**Liver glycerophospholipids in human cirrhosis compared with normal liver**

Liver biopsies taken during surgery from patients with cirrhosis were compared with biopsies showing normal histology, using targeted mass spectrometry of glycerophospholipids. Bis(monoacylglycero)phosphate (BMP) is a lipid of late endosomes and lysosomes.

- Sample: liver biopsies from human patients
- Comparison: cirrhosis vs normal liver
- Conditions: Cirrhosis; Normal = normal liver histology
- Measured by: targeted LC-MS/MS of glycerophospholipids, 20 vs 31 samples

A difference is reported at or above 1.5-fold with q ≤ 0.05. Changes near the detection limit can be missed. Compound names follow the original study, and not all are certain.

Of 108 compounds compared, 4 were higher and 8 lower in “Cirrhosis” than in “Normal”.

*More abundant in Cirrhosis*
{"molecule": "PI 36:3", "fold change": "1.6×", "q": 0.003}
{"molecule": "PE P-36:4", "fold change": "1.6×", "q": 0.007}
{"molecule": "PE 32:1", "fold change": "1.6×", "q": 0.01}
{"molecule": "PS 36:2", "fold change": "1.5×", "q": 0.003}

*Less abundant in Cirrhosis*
{"metabolite": "BMP 38:5", "fold change": "1.8×", "q": 0.002}
{"metabolite": "BMP 40:8", "fold change": "1.8×", "q": 0.006}
{"metabolite": "BMP 36:4", "fold change": "1.6×", "q": 0.03}
{"metabolite": "BMP 40:7", "fold change": "1.6×", "q": 0.01}
{"metabolite": "PE 40:6", "fold change": "1.6×", "q": 0.0001}
{"metabolite": "PS 40:6", "fold change": "1.6×", "q": 0.01}
{"metabolite": "LPG 18:1", "fold change": "1.6×", "q": 0.03}
{"metabolite": "LPG 18:2", "fold change": "1.5×", "q": 0.02}

Several BMP species decrease, as do the polyunsaturated PE 40:6 and PS 40:6 and two lysophosphatidylglycerols. The changes are modest, and in cirrhotic tissue they may partly reflect the replacement of hepatocytes by scar.